## PE 18:0p_20:1

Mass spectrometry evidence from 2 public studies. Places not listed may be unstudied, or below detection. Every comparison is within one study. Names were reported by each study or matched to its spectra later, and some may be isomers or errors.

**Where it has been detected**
- superior frontal grey matter (Homo sapiens)	1 study
- superior frontal white matter (Homo sapiens)	1 study
- superior parietal grey matter (Homo sapiens)	1 study
- superior parietal white matter (Homo sapiens)	1 study
- MIA PaCa-2 cells (Homo sapiens)	1 study